CHLRE_06g293850v5 (Uncharacterized protein), Chlamydomonas reinhardtii

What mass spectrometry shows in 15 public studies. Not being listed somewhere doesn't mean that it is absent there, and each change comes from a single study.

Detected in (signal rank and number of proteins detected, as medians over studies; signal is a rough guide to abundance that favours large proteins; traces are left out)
* cultured cells: #610 of 2600 (12 studies, middle half 450 to 680)

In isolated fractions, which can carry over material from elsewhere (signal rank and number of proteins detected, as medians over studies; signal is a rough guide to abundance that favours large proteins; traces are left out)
* cultured cells, thylakoid membranes: #170 of 1300 (1 study)
* cultured cells, membranes: #230 of 1800 (1 study)
* cultured cells, thylakoids: #410 of 2200 (1 study)